## Homo sapiens CEP295NL – CEP295 N-terminal-like protein

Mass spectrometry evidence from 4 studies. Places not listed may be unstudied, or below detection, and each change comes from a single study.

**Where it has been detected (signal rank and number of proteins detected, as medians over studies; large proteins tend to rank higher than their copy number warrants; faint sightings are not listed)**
- testis	rank 720 of 2000 (1 study)
- melanoma	rank 2600 of 7300 (1 study)
- sperm	rank 3100 of 6800 (2 studies, 2800 to 3500)

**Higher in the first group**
- Sertoli cell only syndrome vs obstructive azoospermia with normal spermatogenesis — formalin-fixed paraffin-embedded testis biopsies from men with azoospermia — 1.8-fold (n=9)